Pseudomonas aeruginosa tolB (Tol-Pal system protein TolB) [P50601]

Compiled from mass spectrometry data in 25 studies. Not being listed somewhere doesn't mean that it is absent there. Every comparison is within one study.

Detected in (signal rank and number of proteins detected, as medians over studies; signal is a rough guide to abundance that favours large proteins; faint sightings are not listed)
- cultured cells (Pseudomonas aeruginosa with Pseudomonas phage WCHPA-P1); no. 210 of 3400 (1 study)
- cultured cells; no. 290 of 2700 (17 studies, middle half 210 to 400)
- cultured cells (Pseudomonas aeruginosa with Pseudomonas phage phiKZ); no. 340 of 3000 (2 studies, 290 to 390)
- intracellular in epithelial cells (Pseudomonas aeruginosa with Homo sapiens); no. 790 of 4200 (1 study)
- pellicle biofilm; no. 660 of 1800 (1 study)

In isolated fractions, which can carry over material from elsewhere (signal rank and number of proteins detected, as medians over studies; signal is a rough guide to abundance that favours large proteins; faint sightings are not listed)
- cultured cells, cell surface; no. 23 of 930 (1 study)
- cultured cells, membranes; no. 180 of 3600 (1 study)
- cultured cells, culture medium; no. 84 of 590 (1 study)
- cultured cells, extracellular vesicles; no. 180 of 1500 (2 studies, 60 to 300)
- cultured cells, soluble fraction; no. 390 of 2200 (1 study)

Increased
- oxaborole-resistant mutant 10 vs wild type, in Pseudomonas aeruginosa cultured in LB medium to early stationary phase: 1.5× (n=4)
- oxaborole-resistant mutant 11 vs wild type, in Pseudomonas aeruginosa cultured in LB medium to early stationary phase: 1.6× (n=4)